Zymomonas mobilis rplP (Large ribosomal subunit protein uL16) [Q5NQ58]

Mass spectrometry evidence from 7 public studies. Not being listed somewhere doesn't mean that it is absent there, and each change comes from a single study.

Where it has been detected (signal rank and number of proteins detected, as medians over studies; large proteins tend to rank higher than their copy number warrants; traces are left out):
cultured cells | no. 98 of 1500 (7 studies, 81 to 120)

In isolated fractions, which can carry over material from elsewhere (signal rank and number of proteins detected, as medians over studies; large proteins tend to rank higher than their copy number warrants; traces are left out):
cultured cells, culture medium | no. 160 of 1200 (1 study)

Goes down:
cellobiose-adapted growth vs glucose growth — cell pellets of Zymomonas mobilis ZM4 expressing Caulobacter crescentus glycosyl hydrolase GH3 — 1.7x (n=3)